## Nacc1, Nucleus accumbens-associated protein 1, Rattus norvegicus [O35260]

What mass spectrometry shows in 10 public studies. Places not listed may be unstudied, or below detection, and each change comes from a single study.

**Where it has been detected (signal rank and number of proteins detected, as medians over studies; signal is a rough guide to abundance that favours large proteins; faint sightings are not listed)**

- heart primordium; no. 1200 of 7200 (1 study)
- primitive heart tube; no. 2300 of 7100 (1 study)
- INS-1 832/13 cells; no. 1700 of 3200 (1 study)
- oligodendrocyte precursor cells; no. 1700 of 3400 (1 study)
- PC12 cells; no. 2100 of 3600 (1 study)
- frontal cortex; no. 3300 of 6700 (1 study)
- INS-1E cells; no. 4800 of 10000 (1 study)
- NR8383 cells; no. 4000 of 6000 (1 study)
- hippocampus; no. 5000 of 8500 (2 studies, 4700 to 5200)

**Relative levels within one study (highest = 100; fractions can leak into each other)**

- fractions of INS-1E cells: nucleus 100, whole 46, cytoplasm 25, membranes 18

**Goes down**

- rat INS-1E insulinoma cells | thapsigargin 200 nM (24 h) vs untreated | 1.3-fold (n=2)

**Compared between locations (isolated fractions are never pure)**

- Rattus norvegicus INS-1E cells | cytoplasm vs total lysate | 2.9-fold lower (n=3)
- Rattus norvegicus INS-1E cells | membrane fraction vs total lysate | 3.1-fold lower (n=3)
- Rattus norvegicus INS-1E cells | nucleus vs total lysate | 2.1-fold higher (n=3)